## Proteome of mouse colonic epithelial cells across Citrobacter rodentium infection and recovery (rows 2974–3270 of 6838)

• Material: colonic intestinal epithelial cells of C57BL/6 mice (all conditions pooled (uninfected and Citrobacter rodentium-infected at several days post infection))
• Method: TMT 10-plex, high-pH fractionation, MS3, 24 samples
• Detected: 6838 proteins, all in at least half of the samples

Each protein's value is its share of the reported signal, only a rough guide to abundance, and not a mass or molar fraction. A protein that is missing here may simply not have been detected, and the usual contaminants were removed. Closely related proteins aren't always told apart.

DNA-directed RNA polymerases I, II, and III subunit RPABC1 (Polr2e) [Q80UW8]: 62 ppm; Programmed cell death protein 6 (Pdcd6) [P12815]: 62 ppm; E3 ubiquitin-protein ligase NEDD4 (Nedd4) [P46935]: 62 ppm; Receptor-type tyrosine-protein phosphatase eta (Ptprj) [Q64455]: 62 ppm; 5-aminolevulinate synthase, non-specific, mitochondrial (Alas1) [Q8VC19]: 62 ppm; Ankyrin repeat and MYND domain-containing protein 2 (Ankmy2) [Q3TPE9]: 62 ppm; Nuclear receptor corepressor 2 (Ncor2) [Q9WU42]: 62 ppm; SH3 domain-binding glutamic acid-rich-like protein 2 (Sh3bgrl2) [Q8BG73]: 62 ppm; COX assembly mitochondrial protein homolog (Cmc1) [Q9CPZ8]: 62 ppm; Coiled-coil-helix-coiled-coil-helix domain-containing protein 2 (Chchd2) [Q9D1L0]: 61 ppm; Sorting nexin-7 (Snx7) [Q9CY18]: 61 ppm; Delta(24)-sterol reductase (Dhcr24) [Q8VCH6]: 61 ppm; Vacuolar protein sorting-associated protein 18 homolog (Vps18) [Q8R307]: 61 ppm; GTPase KRas (Kras) [P32883]: 61 ppm; Golgi-associated PDZ and coiled-coil motif-containing protein (Gopc) [Q8BH60]: 61 ppm; NudC domain-containing protein 1 (Nudcd1) [Q6PIP5]: 61 ppm; NADH-cytochrome b5 reductase 1 (Cyb5r1) [Q9DB73]: 61 ppm; TOX high mobility group box family member 4 (Tox4) [Q8BU11]: 61 ppm; Cap-specific mRNA (nucleoside-2'-O-)-methyltransferase 1 (Cmtr1) [Q9DBC3]: 61 ppm; Consortin (Cnst) [Q8CBC4]: 61 ppm; Golgi apparatus membrane protein TVP23 homolog B (Tvp23b) [Q9D8T4]: 61 ppm; 2-iminobutanoate/2-iminopropanoate deaminase (Rida) [P52760]: 61 ppm; Tetratricopeptide repeat protein 7A (Ttc7a) [Q8BGB2]: 61 ppm; Ganglioside GM2 activator (Gm2a) [Q60648]: 61 ppm; Ubiquitin carboxyl-terminal hydrolase 24 (Usp24) [B1AY13]: 61 ppm; Ubiquitin recognition factor in ER-associated degradation protein 1 (Ufd1) [P70362]: 61 ppm; Squalene monooxygenase (Sqle) [P52019]: 61 ppm.
1-acyl-sn-glycerol-3-phosphate acyltransferase alpha (Agpat1) [O35083]: 61 ppm; Actin-related protein 10 (Actr10) [Q9QZB7]: 61 ppm; Large ribosomal subunit protein bL20m (Mrpl20) [Q9CQL4]: 61 ppm; SRSF protein kinase 1 (Srpk1) [O70551]: 61 ppm; Regulator of microtubule dynamics protein 1 (Rmdn1) [Q9DCV4]: 61 ppm; Thrombospondin-4 (Thbs4) [Q9Z1T2]: 60 ppm; DnaJ homolog subfamily C member 1 (Dnajc1) [Q61712]: 60 ppm; Phosphatidate cytidylyltransferase 1 (Cds1) [P98191]: 60 ppm; Ubiquitin carboxyl-terminal hydrolase 19 (Usp19) [Q3UJD6]: 60 ppm; Ubiquitin-conjugating enzyme E2 H (Ube2h) [P62257]: 60 ppm; Interferon regulatory factor 2-binding protein 1 (Irf2bp1) [Q8R3Y8]: 60 ppm; Protein O-mannosyl-transferase TMTC3 (Tmtc3) [Q8BRH0]: 60 ppm; TBC1 domain family member 10B (Tbc1d10b) [Q8BHL3]: 60 ppm; U4/U6.U5 small nuclear ribonucleoprotein 27 kDa protein (Snrnp27) [Q8K194]: 60 ppm; Coiled-coil domain-containing protein 124 (Ccdc124) [Q9D8X2]: 60 ppm; Bromodomain-containing protein 3 (Brd3) [Q8K2F0]: 60 ppm; Influenza virus NS1A-binding protein homolog (Ivns1abp) [Q920Q8]: 60 ppm; p21-activated protein kinase-interacting protein 1 (Pak1ip1) [Q9DCE5]: 60 ppm; Major facilitator superfamily domain-containing protein 6 (Mfsd6) [Q8CBH5]: 60 ppm; CGG triplet repeat-binding protein 1 (Cggbp1) [Q8BHG9]: 60 ppm; Transmembrane protein 41B (Tmem41b) [Q8K1A5]: 60 ppm; Nuclear pore complex protein Nup85 (Nup85) [Q8R480]: 60 ppm; Beta-1,4-N-acetylgalactosaminyltransferase 3 (B4galnt3) [Q6L8S8]: 60 ppm; Adenosine 3'-phospho 5'-phosphosulfate transporter 1 (Slc35b2) [Q91ZN5]: 60 ppm; Pre-mRNA-splicing factor 38B (Prpf38b) [Q80SY5]: 60 ppm; Selenoprotein F (Selenof) [Q9ERR7]: 60 ppm; DnaJ homolog subfamily B member 6 (Dnajb6) [O54946]: 60 ppm.
Kinesin light chain 2 (Klc2) [O88448]: 60 ppm; Histone acetyltransferase p300 (Ep300) [B2RWS6]: 60 ppm; MOB-like protein phocein (Mob4) [Q6PEB6]: 60 ppm; Haloacid dehalogenase-like hydrolase domain-containing protein 3 (Hdhd3) [Q9CYW4]: 60 ppm; Ran-binding protein 3 (Ranbp3) [Q9CT10]: 60 ppm; Nuclear transport factor 2 (Nutf2) [P61971]: 60 ppm; Leucine zipper transcription factor-like protein 1 (Lztfl1) [Q9JHQ5]: 59 ppm; Genetic suppressor element 1 (Gse1) [Q3U3C9]: 59 ppm; Nuclear valosin-containing protein-like (Nvl) [Q9DBY8]: 59 ppm; Epithelial splicing regulatory protein 2 (Esrp2) [Q8K0G8]: 59 ppm; Ubiquitin-like FUBI-ribosomal protein eS30 fusion protein (Fau) [P62862]: 59 ppm; Protoporphyrinogen oxidase (Ppox) [P51175]: 59 ppm; 5-formyltetrahydrofolate cyclo-ligase (Mthfs) [Q9D110]: 59 ppm; Serine/threonine-protein kinase N2 (Pkn2) [Q8BWW9]: 59 ppm; Carboxypeptidase Q (Cpq) [Q9WVJ3]: 59 ppm; Proton myo-inositol cotransporter (Slc2a13) [Q3UHK1]: 59 ppm; Brain acid soluble protein 1 (Basp1) [Q91XV3]: 59 ppm; Cytochrome c oxidase subunit 1 (Mtco1) [P00397]: 59 ppm; Anamorsin (Ciapin1) [Q8WTY4]: 59 ppm; Serine/threonine-protein phosphatase CPPED1 (Cpped1) [Q8BFS6]: 59 ppm; Large ribosomal subunit protein bL9m (Mrpl9) [Q99N94]: 59 ppm; Glutathione S-transferase A1 (Gsta1) [P13745]: 59 ppm; Syntaxin-8 (Stx8) [O88983]: 59 ppm; CCN family member 3 (Ccn3) [Q64299]: 59 ppm; Very-long-chain (3R)-3-hydroxyacyl-CoA dehydratase 3 (Hacd3) [Q8K2C9]: 59 ppm; Cohesin subunit SA-1 (Stag1) [Q9D3E6]: 59 ppm; Nucleotide sugar transporter SLC35D1 (Slc35d1) [A2AKQ0]: 59 ppm.
Zinc finger protein 592 (Znf592) [Q8BHZ4]: 59 ppm; NFU1 iron-sulfur cluster scaffold homolog, mitochondrial (Nfu1) [Q9QZ23]: 59 ppm; G-rich sequence factor 1 (Grsf1) [Q8C5Q4]: 59 ppm; Arf-GAP domain and FG repeat-containing protein 1 (Agfg1) [Q8K2K6]: 59 ppm; Galectin-related protein (Lgalsl) [Q8VED9]: 59 ppm; Synaptophysin-like protein 1 (Sypl1) [O09117]: 59 ppm; Ubiquitin carboxyl-terminal hydrolase 43 (Usp43) [Q8BUM9]: 59 ppm; Galectin-2 (Lgals2) [Q9CQW5]: 59 ppm; Crk-like protein (Crkl) [P47941]: 59 ppm; 2'-5'-oligoadenylate synthase-like protein 2 (Oasl2) [Q9Z2F2]: 59 ppm; BolA-like protein 1 (Bola1) [Q9D8S9]: 59 ppm; Trafficking protein particle complex subunit 3 (Trappc3) [O55013]: 59 ppm; CXXC motif containing zinc binding protein (Czib) [Q8BHG2]: 59 ppm; Diacylglycerol lipase-beta (Daglb) [Q91WC9]: 59 ppm; Prefoldin subunit 6 (Pfdn6) [Q03958]: 59 ppm; Aldehyde dehydrogenase family 3 member B2 (Aldh3b2) [E9Q3E1]: 59 ppm; Clarin-3 (Clrn3) [Q8BHH8]: 59 ppm; THO complex subunit 3 (Thoc3) [Q8VE80]: 59 ppm; Interleukin-1 receptor-associated kinase 4 (Irak4) [Q8R4K2]: 58 ppm; Breast cancer anti-estrogen resistance protein 1 (Bcar1) [Q61140]: 58 ppm; Charged multivesicular body protein 3 (Chmp3) [Q9CQ10]: 58 ppm; Cytochrome c oxidase assembly factor 3 homolog, mitochondrial (Coa3) [Q9D2R6]: 58 ppm; N-acetylgalactosamine-6-sulfatase (Galns) [Q571E4]: 58 ppm; Probable ATP-dependent RNA helicase DDX20 (Ddx20) [Q9JJY4]: 58 ppm; Thymidylate kinase (Dtymk) [P97930]: 58 ppm; Nucleolar protein 16 (Nop16) [Q9CPT5]: 58 ppm; F-box-like/WD repeat-containing protein TBL1X (Tbl1x) [Q9QXE7]: 58 ppm.
Surfeit locus protein 1 (Surf1) [P09925]: 58 ppm; Isoamyl acetate-hydrolyzing esterase 1 homolog (Iah1) [Q9DB29]: 58 ppm; Phospholipase A and acyltransferase 3 (Plaat3) [Q8R3U1]: 58 ppm; Short/branched chain specific acyl-CoA dehydrogenase, mitochondrial (Acadsb) [Q9DBL1]: 58 ppm; MYG1 exonuclease (Myg1) [Q9JK81]: 58 ppm; Glycylpeptide N-tetradecanoyltransferase 2 (Nmt2) [O70311]: 58 ppm; BAR/IMD domain-containing adapter protein 2 (Baiap2) [Q8BKX1]: 58 ppm; WASH complex subunit 5 (Washc5) [Q8C2E7]: 58 ppm; Carboxylesterase 1E (Ces1e) [Q64176]: 58 ppm; Triokinase/FMN cyclase (Tkfc) [Q8VC30]: 58 ppm; Mitochondrial chaperone BCS1 (Bcs1l) [Q9CZP5]: 58 ppm; ADP-ribosylation factor 5 (Arf5) [P84084]: 58 ppm; Bisphosphoglycerate mutase (Bpgm) [P15327]: 58 ppm; WW domain-containing adapter protein with coiled-coil (Wac) [Q924H7]: 58 ppm; LIM domain-containing protein 1 (Limd1) [Q9QXD8]: 58 ppm; Ras-related protein R-Ras2 (Rras2) [P62071]: 58 ppm; Protein PBDC1 (Pbdc1) [Q9D0B6]: 58 ppm; ATP synthase F(0) complex subunit f, mitochondrial (Atp5mf) [P56135]: 58 ppm; Peptidyl-prolyl cis-trans isomerase NIMA-interacting 4 (Pin4) [Q9CWW6]: 58 ppm; Dipeptidyl peptidase 9 (Dpp9) [Q8BVG4]: 57 ppm; Interleukin-10 receptor subunit beta (Il10rb) [Q61190]: 57 ppm; Vacuolar protein sorting-associated protein 11 homolog (Vps11) [Q91W86]: 57 ppm; PDZ domain-containing protein GIPC1 (Gipc1) [Q9Z0G0]: 57 ppm; YTH domain-containing family protein 2 (Ythdf2) [Q91YT7]: 57 ppm; Porphobilinogen deaminase (Hmbs) [P22907]: 57 ppm; Sulfotransferase 2B1 (Sult2b1) [O35400]: 57 ppm; Ribosome biogenesis regulatory protein homolog (Rrs1) [Q9CYH6]: 57 ppm.
NADH dehydrogenase [ubiquinone] 1 beta subcomplex subunit 3 (Ndufb3) [Q9CQZ6]: 57 ppm; mRNA-decapping enzyme 1A (Dcp1a) [Q91YD3]: 57 ppm; Ribosome quality control complex subunit NEMF (Nemf) [Q8CCP0]: 57 ppm; NAD-capped RNA hydrolase NUDT12 (Nudt12) [Q9DCN1]: 57 ppm; 55 kDa erythrocyte membrane protein (Mpp1) [P70290]: 57 ppm; DENN domain-containing protein 2D (Dennd2d) [Q91VV4]: 57 ppm; ETS-related transcription factor Elf-3 (Elf3) [Q3UPW2]: 57 ppm; GDP-fucose transporter 1 (Slc35c1) [Q8BLX4]: 57 ppm; Membrane-associated progesterone receptor component 1 (Pgrmc1) [O55022]: 56 ppm; Serine/threonine-protein kinase VRK3 (Vrk3) [Q8K3G5]: 56 ppm; Cytosolic phospholipase A2 (Pla2g4a) [P47713]: 56 ppm; Sulfhydryl oxidase 1 (Qsox1) [Q8BND5]: 56 ppm; RNA polymerase-associated protein LEO1 (Leo1) [Q5XJE5]: 56 ppm; Lysine-specific demethylase 3B (Kdm3b) [Q6ZPY7]: 56 ppm; Nucleoporin NUP35 (Nup35) [Q8R4R6]: 56 ppm; Bifunctional epoxide hydrolase 2 (Ephx2) [P34914]: 56 ppm; Protein virilizer homolog (Virma) [A2AIV2]: 56 ppm; Ubiquitin domain-containing protein UBFD1 (Ubfd1) [Q78JW9]: 56 ppm; CCR4-NOT transcription complex subunit 2 (Cnot2) [Q8C5L3]: 56 ppm; RING-type E3 ubiquitin-protein ligase PPIL2 (Ppil2) [Q9D787]: 56 ppm; Dynein light chain roadblock-type 1 (Dynlrb1) [P62627]: 56 ppm; Glutathione S-transferase theta-3 (Gstt3) [Q99L20]: 56 ppm; Reticulocalbin-1 (Rcn1) [Q05186]: 56 ppm; Cystatin-B (Cstb) [Q62426]: 56 ppm; Small ribosomal subunit protein uS11m (Mrps11) [Q9DCA2]: 56 ppm; Enoyl-CoA delta isomerase 2 (Eci2) [Q9WUR2]: 56 ppm; Sorbin and SH3 domain-containing protein 1 (Sorbs1) [Q62417]: 56 ppm.
Uncharacterized aarF domain-containing protein kinase 5 (Adck5) [Q80V03]: 56 ppm; Forkhead box protein K1 (Foxk1) [P42128]: 56 ppm; DIS3-like exonuclease 2 (Dis3l2) [Q8CI75]: 56 ppm; Serine/threonine-protein phosphatase 4 regulatory subunit 1 (Ppp4r1) [Q8K2V1]: 56 ppm; Single Ig IL-1-related receptor (Sigirr) [Q9JLZ8]: 56 ppm; DNA ligase 1 (Lig1) [P37913]: 56 ppm; Tripartite motif-containing protein 14 (Trim14) [Q8BVW3]: 56 ppm; Fibulin-1 (Fbln1) [Q08879]: 55 ppm; Large ribosomal subunit protein uL16m (Mrpl16) [Q99N93]: 55 ppm; Cytochrome b-245 chaperone 1 (Cybc1) [Q3TYS2]: 55 ppm; F-box-like/WD repeat-containing protein TBL1XR1 (Tbl1xr1) [Q8BHJ5]: 55 ppm; Protein NipSnap homolog 3B (Nipsnap3b) [Q9CQE1]: 55 ppm; Mitochondrial import receptor subunit TOM5 homolog (Tomm5) [B1AXP6]: 55 ppm; Large ribosomal subunit protein mL66 (Mrps18a) [Q99N85]: 55 ppm; Stromal cell-derived factor 2 (Sdf2) [Q9DCT5]: 55 ppm; Mediator of RNA polymerase II transcription subunit 12 (Med12) [A2AGH6]: 55 ppm; V-type proton ATPase subunit D (Atp6v1d) [P57746]: 55 ppm; Transcription factor BTF3 homolog 4 (Btf3l4) [Q9CQH7]: 55 ppm; Ubiquitin-conjugating enzyme E2 Z (Ube2z) [Q3UE37]: 55 ppm; DnaJ homolog subfamily C member 16 (Dnajc16) [Q80TN4]: 55 ppm; Ankyrin repeat and LEM domain-containing protein 2 (Ankle2) [Q6P1H6]: 55 ppm; Chromodomain-helicase-DNA-binding protein 2 (Chd2) [E9PZM4]: 55 ppm; Septin-11 (Septin11) [Q8C1B7]: 55 ppm; Chromosome-associated kinesin KIF4 (Kif4) [P33174]: 55 ppm; SH3 domain-containing protein 19 (Sh3d19) [Q91X43]: 55 ppm; E3 ubiquitin-protein ligase RNF31 (Rnf31) [Q924T7]: 55 ppm; Glutamyl-tRNA(Gln) amidotransferase subunit B, mitochondrial (Gatb) [Q99JT1]: 55 ppm.
Pre-mRNA-splicing factor SYF1 (Xab2) [Q9DCD2]: 55 ppm; START domain-containing protein 10 (Stard10) [Q9JMD3]: 55 ppm; Syntaxin-18 (Stx18) [Q8VDS8]: 55 ppm; Flap endonuclease 1 (Fen1) [P39749]: 55 ppm; Developmentally-regulated GTP-binding protein 2 (Drg2) [Q9QXB9]: 55 ppm; WD repeat-containing protein 18 (Wdr18) [Q4VBE8]: 55 ppm; Ras-related protein Rab-27A (Rab27a) [Q9ERI2]: 55 ppm; Telomerase RNA component interacting RNase (Trir) [Q9D735]: 55 ppm; Leucine-rich repeat protein SHOC-2 (Shoc2) [O88520]: 55 ppm; CMP-N-acetylneuraminate-beta-1,4-galactoside alpha-2,3-sialyltransferase (St3gal3) [P97325]: 55 ppm; Solute carrier family 13 member 2 (Slc13a2) [Q9ES88]: 55 ppm; Claudin-7 (Cldn7) [Q9Z261]: 55 ppm; Mitochondrial import inner membrane translocase subunit Tim8 A (Timm8a1) [Q9WVA2]: 55 ppm; Epimerase family protein SDR39U1 (Sdr39u1) [Q5M8N4]: 55 ppm; Eukaryotic translation elongation factor 1 epsilon-1 (Eef1e1) [Q9D1M4]: 54 ppm; FH1/FH2 domain-containing protein 1 (Fhod1) [Q6P9Q4]: 54 ppm; Serine/threonine-protein phosphatase 4 regulatory subunit 2 (Ppp4r2) [Q0VGB7]: 54 ppm; H-2 class I histocompatibility antigen, D-37 alpha chain (H2-T23) [P06339]: 54 ppm; Presenilin-associated rhomboid-like protein, mitochondrial (Parl) [Q5XJY4]: 54 ppm; Phospholipase B1, membrane-associated (Plb1) [Q3TTY0]: 54 ppm; Phosphatidylglycerophosphatase and protein-tyrosine phosphatase 1 (Ptpmt1) [Q66GT5]: 54 ppm; Bis(5'-adenosyl)-triphosphatase enpp4 (Enpp4) [Q8BTJ4]: 54 ppm; Fibulin-5 (Fbln5) [Q9WVH9]: 54 ppm; Microsomal glutathione S-transferase 1 (Mgst1) [Q91VS7]: 54 ppm; UBX domain-containing protein 6 (Ubxn6) [Q99PL6]: 54 ppm; Tetratricopeptide repeat protein 39B (Ttc39b) [Q8BYY4]: 54 ppm; ATP synthase F(0) complex subunit j, mitochondrial (Atp5mj) [P56379]: 54 ppm.
Serine/threonine-protein kinase SMG1 (Smg1) [Q8BKX6]: 54 ppm; Iron-sulfur cluster assembly 2 homolog, mitochondrial (Isca2) [Q9DCB8]: 54 ppm; Transducin beta-like protein 3 (Tbl3) [Q8C4J7]: 54 ppm; Syntaxin-3 (Stx3) [Q64704]: 54 ppm; Disintegrin and metalloproteinase domain-containing protein 9 (Adam9) [Q61072]: 54 ppm; Negative elongation factor D (Nelfcd) [Q922L6]: 54 ppm; Beta-centractin (Actr1b) [Q8R5C5]: 54 ppm; Large ribosomal subunit protein mL48 (Mrpl48) [Q8JZS9]: 54 ppm; Aladin (Aaas) [P58742]: 54 ppm; Glycine cleavage system H protein, mitochondrial (Gcsh) [Q91WK5]: 54 ppm; Ras-related protein Rab-4B (Rab4b) [Q91ZR1]: 54 ppm; Serine/threonine-protein kinase 38-like (Stk38l) [Q7TSE6]: 54 ppm; DDB1- and CUL4-associated factor 7 (Dcaf7) [P61963]: 54 ppm; Large ribosomal subunit protein uL22m (Mrpl22) [Q8BU88]: 54 ppm; PGAP2-interacting protein (Cwh43) [Q91YL7]: 54 ppm; U6 snRNA-associated Sm-like protein LSm7 (Lsm7) [Q9CQQ8]: 54 ppm; 1-acyl-sn-glycerol-3-phosphate acyltransferase epsilon (Agpat5) [Q9D1E8]: 53 ppm; Tether containing UBX domain for GLUT4 (Aspscr1) [Q8VBT9]: 53 ppm; Pentatricopeptide repeat-containing protein 2, mitochondrial (Ptcd2) [Q8R3K3]: 53 ppm; Cell growth regulator with EF hand domain protein 1 (Cgref1) [Q8R1U2]: 53 ppm; H/ACA ribonucleoprotein complex subunit 2 (Nhp2) [Q9CRB2]: 53 ppm; La-related protein 4 (Larp4) [Q8BWW4]: 53 ppm; Bromodomain-containing protein 2 (Brd2) [Q7JJ13]: 53 ppm; Jupiter microtubule associated homolog 1 (Jpt1) [P97825]: 53 ppm; Aldehyde dehydrogenase, cytosolic 1 (Aldh1a7) [O35945]: 53 ppm; Stomatin (Stom) [P54116]: 53 ppm; TOM1-like protein 1 (Tom1l1) [Q923U0]: 53 ppm.
Cytoplasmic protein NCK2 (Nck2) [O55033]: 53 ppm; Small ribosomal subunit protein eS28 (Rps28) [P62858]: 53 ppm; AN1-type zinc finger protein 6 (Zfand6) [Q9DCH6]: 53 ppm; Histone deacetylase complex subunit SAP130 (Sap130) [Q8BIH0]: 53 ppm; Probable ATP-dependent RNA helicase DDX27 (Ddx27) [Q921N6]: 53 ppm; Replication factor C subunit 2 (Rfc2) [Q9WUK4]: 53 ppm; Transmembrane protein 87B (Tmem87b) [Q8BKU8]: 53 ppm; Endoplasmic reticulum-Golgi intermediate compartment protein 3 (Ergic3) [Q9CQE7]: 53 ppm; Zinc finger CCCH domain-containing protein 13 (Zc3h13) [E9Q784]: 53 ppm; Serine/threonine-protein phosphatase 6 catalytic subunit (Ppp6c) [Q9CQR6]: 53 ppm; Inositol monophosphatase 2 (Impa2) [Q91UZ5]: 53 ppm; Vacuolar protein sorting-associated protein 51 homolog (Vps51) [Q3UVL4]: 53 ppm; Volume-regulated anion channel subunit LRRC8A (Lrrc8a) [Q80WG5]: 53 ppm; Transportin-3 (Tnpo3) [Q6P2B1]: 53 ppm; WD repeat-containing protein 26 (Wdr26) [Q8C6G8]: 53 ppm; Integrator complex subunit 6 (Ints6) [Q6PCM2]: 53 ppm; Flotillin-2 (Flot2) [Q60634]: 53 ppm; Trafficking kinesin-binding protein 1 (Trak1) [Q6PD31]: 53 ppm; UV excision repair protein RAD23 homolog A (Rad23a) [P54726]: 53 ppm; WD repeat-containing protein 3 (Wdr3) [Q8BHB4]: 53 ppm; Stromal membrane-associated protein 2 (Smap2) [Q7TN29]: 53 ppm; Endoplasmic reticulum-Golgi intermediate compartment protein 2 (Ergic2) [Q9CR89]: 53 ppm; Synaptojanin-1 (Synj1) [Q8CHC4]: 53 ppm; Death-associated protein kinase 3 (Dapk3) [O54784]: 53 ppm; MOB kinase activator 2 (Mob2) [Q8VI63]: 53 ppm; Cystathionine beta-synthase (Cbs) [Q91WT9]: 53 ppm; Bifunctional coenzyme A synthase (Coasy) [Q9DBL7]: 53 ppm.
Splicing regulatory glutamine/lysine-rich protein 1 (Srek1) [Q8BZX4]: 53 ppm; KH domain-containing, RNA-binding, signal transduction-associated protein 3 (Khdrbs3) [Q9R226]: 53 ppm; Sterol O-acyltransferase 1 (Soat1) [Q61263]: 53 ppm; CCR4-NOT transcription complex subunit 10 (Cnot10) [Q8BH15]: 53 ppm; Ribosomal RNA processing protein 1 homolog A (Rrp1) [P56183]: 52 ppm; Inositol hexakisphosphate and diphosphoinositol-pentakisphosphate kinase 2 (Ppip5k2) [Q6ZQB6]: 52 ppm; Late secretory pathway protein AVL9 homolog (Avl9) [Q80U56]: 52 ppm; Signal recognition particle 14 kDa protein (Srp14) [P16254]: 52 ppm; Transmembrane protein 236 (Tmem236) [A2ARJ3]: 52 ppm; Gasdermin-C3 (Gsdmc3) [Q8CB12]: 52 ppm; Histone-lysine N-methyltransferase 2D (Kmt2d) [Q6PDK2]: 52 ppm; G-patch domain and KOW motifs-containing protein (Gpkow) [Q56A08]: 52 ppm; Caspase recruitment domain-containing protein 19 (Card19) [Q9D1I2]: 52 ppm; Nesprin-3 (Syne3) [Q4FZC9]: 52 ppm; NAD-dependent protein deacetylase sirtuin-2 (Sirt2) [Q8VDQ8]: 52 ppm; Guanine nucleotide-binding protein G(q) subunit alpha (Gnaq) [P21279]: 52 ppm; Baculoviral IAP repeat-containing protein 1b (Naip2) [Q9QUK4]: 52 ppm; Methylthioribose-1-phosphate isomerase (Mri1) [Q9CQT1]: 52 ppm; Cyclic AMP-responsive element-binding protein 1 (Creb1) [Q01147]: 52 ppm; MKI67 FHA domain-interacting nucleolar phosphoprotein (Nifk) [Q91VE6]: 52 ppm; G-protein coupled receptor-associated protein LMBRD2 (Lmbrd2) [Q8C561]: 52 ppm; Nucleolar complex protein 2 homolog (Noc2l) [Q9WV70]: 52 ppm; Alpha-1,3-mannosyl-glycoprotein 2-beta-N-acetylglucosaminyltransferase (Mgat1) [P27808]: 52 ppm; DNA-directed RNA polymerase II subunit RPB9 (Polr2i) [P60898]: 52 ppm; Rho guanine nucleotide exchange factor 2 (Arhgef2) [Q60875]: 52 ppm; NAD(P)H oxidoreductase RTN4IP1, mitochondrial (Rtn4ip1) [Q924D0]: 52 ppm; 3'-5' RNA helicase YTHDC2 (Ythdc2) [B2RR83]: 52 ppm.